I79_006992 Lymphocyte-specific helicase, Cricetulus griseus [G3H9C5]

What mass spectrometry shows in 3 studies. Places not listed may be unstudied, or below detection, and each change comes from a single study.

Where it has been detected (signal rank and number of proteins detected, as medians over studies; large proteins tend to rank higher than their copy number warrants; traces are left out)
CHO-K1 cells [no. 2000 of 4400 (3 studies, 1400 to 2300)]
CHO-K1GS cells [no. 2500 of 4700 (1 study)]

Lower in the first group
stationary phase (168 h) vs exponential growth phase (96 h) — non-antibody-producing CHO-K1GS cells grown in shake-flask culture — quantified only in Exponential (n=4)